Title: tba-4 – Tubulin alpha chain, Caenorhabditis elegans

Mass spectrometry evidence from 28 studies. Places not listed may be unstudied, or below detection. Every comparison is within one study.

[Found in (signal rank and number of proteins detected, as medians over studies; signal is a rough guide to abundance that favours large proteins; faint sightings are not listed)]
- whole body (Caenorhabditis elegans with Salmonella enterica) | #150 of 320 (1 study)
- whole organism | #730 of 4100 (6 studies, 600 to 1400)
- whole animal | #810 of 4300 (5 studies, 31 to 1200)
- larva | #740 of 3300 (1 study)
- young adult | #720 of 3000 (4 studies, 540 to 2500)
- L4 larva | #550 of 1700 (1 study)
- whole body | #780 of 3300 (6 studies, 180 to 1300)
- adult worm | #640 of 2100 (1 study)
- intestine | #740 of 2100 (1 study)
- dauer larva | #1200 of 3100 (1 study)
- whole worm | #940 of 1400 (1 study)
- gonad | #1400 of 2500 (1 study)

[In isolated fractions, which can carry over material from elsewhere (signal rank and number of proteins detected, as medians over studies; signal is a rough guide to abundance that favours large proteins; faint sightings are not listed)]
- whole animal, insoluble fraction | #700 of 3900 (1 study)
- whole-animal lysate, insoluble fraction | #660 of 2700 (1 study)
- whole-animal lysate, soluble fraction | #1000 of 4000 (1 study)

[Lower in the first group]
- single whole adult Caenorhabditis elegans worms | adult day 10 vs adult day 1 | 2x (n=10)
- single whole adult Caenorhabditis elegans worms | adult day 10 vs adult day 5 | 2x (n=10)
- insoluble protein aggregates from Caenorhabditis elegans | day 6 vs day 0, wild type | 1.9x (n=3)
- soluble fraction of lysate from non-synchronized hsp-17 deletion Caenorhabditis elegans heated at 37 °C | added Sip1 vs no added chaperone | 1.6x (n=4)
- whole adult Caenorhabditis elegans worms fed E. coli HT115 | adult day 12 vs adult day 2, both control RNAi | 1.6x (n=5)
- whole 4-day-old adult Caenorhabditis elegans EG1285 unc-47p::GFP GABAergic reporter worms | 200 µg/mL silica nanoparticles vs water mock control | 1.8x (n=6)

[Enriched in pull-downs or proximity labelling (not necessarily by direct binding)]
- immunoprecipitates from wild-type Caenorhabditis elegans at day 5 of adulthood | anti-Lys48-linked polyubiquitin IP vs anti-FLAG control IP | quantified only in K48 polyUb IP (n=3)
- antiserum co-immunoprecipitations from lysate of mixed-stage Caenorhabditis elegans worms | Hsp16.2 pull-down vs pre-immune serum control, at 20 °C | 2.2x (n=3)

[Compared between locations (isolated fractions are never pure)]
- Caenorhabditis elegans | gonad vs intestine, single-worm tissue | 3.8x lower (n=6)
- Caenorhabditis elegans | gonad vs intestine, tissue pooled from five worms | 4.2x lower (n=4)
- Caenorhabditis elegans | gonad vs intestine | 6.3x lower (n=3)